ABCC2 (ABC transporter C family member 2), Arabidopsis thaliana [Q42093]

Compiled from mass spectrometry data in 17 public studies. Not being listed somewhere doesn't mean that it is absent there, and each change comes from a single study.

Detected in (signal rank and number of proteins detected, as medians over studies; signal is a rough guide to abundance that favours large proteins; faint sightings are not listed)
seedling; #2000 of 5100 (4 studies, 1600 to 2800)
root; #2400 of 6600 (5 studies, 870 to 2800)
leaf; #2100 of 3100 (1 study)
shoot; #2500 of 4400 (3 studies, 1300 to 3700)
whole plant; #3600 of 6300 (3 studies, 3200 to 6900)
seed; #4700 of 7800 (1 study)

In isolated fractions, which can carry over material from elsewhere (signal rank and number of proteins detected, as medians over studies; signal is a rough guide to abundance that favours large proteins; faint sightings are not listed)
root, plasma membrane; #180 of 4800 (1 study)
leaf, thylakoid BN-PAGE band 3; #69 of 380 (1 study)
leaf, thylakoid BN-PAGE band 2; #76 of 440 (1 study)
shoot, thylakoids; #550 of 2600 (1 study)
cultured cells, clathrin-coated vesicles; #700 of 3400 (1 study)

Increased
Arabidopsis thaliana plants; nitrogen starvation vs control with nitrogen, in atg5 knockout: 1.9x (n=4)

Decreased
roots of 11-day-old Arabidopsis thaliana seedlings; 10 mM KNO3 vs 1 mM KNO3, in anac mutant: 1.6x (n=3)